Cyclic AMP-dependent transcription factor ATF-4 (Atf4) in Mus musculus

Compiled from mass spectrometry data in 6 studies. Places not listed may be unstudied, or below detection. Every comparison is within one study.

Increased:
- 12.5 nM halofuginone (5 h) vs untreated, in eIF2α S/S cells — mouse embryonic fibroblasts with wild-type eIF2α (S/S) — 3.7-fold (n=2)
- 200 nM halofuginone (5 h) vs untreated, in eIF2α S/S cells — mouse embryonic fibroblasts with wild-type eIF2α (S/S) — 2-fold (n=2)
- 24 h of epiblast-like cell induction vs untreated — mouse embryonic stem cells (E14TG2a) differentiated towards epiblast-like cells — quantified only in 24 h (n=4)
- 48 h of epiblast-like cell induction vs untreated — mouse embryonic stem cells (E14TG2a) differentiated towards epiblast-like cells — quantified only in 48 h (n=4)
- Ctu1 knockout vs control, both with 50 nM rapamycin — mouse EPP2 pancreatic cancer cells with doxycycline-induced Cas9 — 1.6-fold (n=5)

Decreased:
- 50 nM rapamycin (40 h) vs DMSO in Elp3 knockout cells — mouse EPP2 pancreatic cancer cells with doxycycline-induced Cas9 — 1.6-fold (n=5)
- zileuton vs vehicle gel, both with imiquimod — back skin of adult mice — quantified only in IMQ + vehicle (n=6)

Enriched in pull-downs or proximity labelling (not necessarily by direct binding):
- TRIB3-tGFP pull-down vs tGFP alone — TurboGFP-Trap pull-downs from mouse IBA brown pre-adipocyte cells with doxycycline-inducible tGFP constructs — quantified only in TRIB3-tGFP (n=3)

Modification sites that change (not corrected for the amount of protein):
- S251 phosphorylation (Q06507): ruxolitinib and EPO vs EPO alone, wild-type JAK2 — mouse Ba/F3 pro-B cells expressing JAK2 — 2.1-fold lower (n=4)